Upf3 (FI21285p1) in Drosophila melanogaster

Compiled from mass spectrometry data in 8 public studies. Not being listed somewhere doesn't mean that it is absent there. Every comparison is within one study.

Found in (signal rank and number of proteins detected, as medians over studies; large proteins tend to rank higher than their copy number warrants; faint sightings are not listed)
testis — no. 2600 of 5700 (1 study)
prepupa — no. 3000 of 6900 (1 study)
larva — no. 2800 of 5000 (1 study)

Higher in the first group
salm knockdown vs wild type [indirect flight muscles of adult Drosophila melanogaster]: 2.1x (n=2)
Fl(2)d knockdown vs lacZ control knockdown [Drosophila S2R+ cells]: 1.7x (n=4)

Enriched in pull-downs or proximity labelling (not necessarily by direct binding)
meta-loop anchor L24_A28 DNA vs control DNA pull-down [DNA pull-downs of in vitro assembled chromatin from Drosophila melanogaster embryo extract incubated with adult head nuclear extract]: 2.2x (n=3)
UV crosslinked vs non-crosslinked [oligo-dT polyA+ RNA pull-downs from Drosophila S2 cells]: 12x (n=3)
formaldehyde crosslinked vs non-crosslinked [oligo-dT polyA+ RNA pull-downs from Drosophila S2 cells]: 22x (n=3)
poly(I:C) vs poly(C) [nucleic acid affinity pull-downs from lysates of Drosophila melanogaster S2 cells]: 2.8x (n=4)
hangover-GFP anti-GFP IP vs untagged control anti-GFP IP [nuclear extracts of Drosophila S2 cells]: 2.4x (n=3)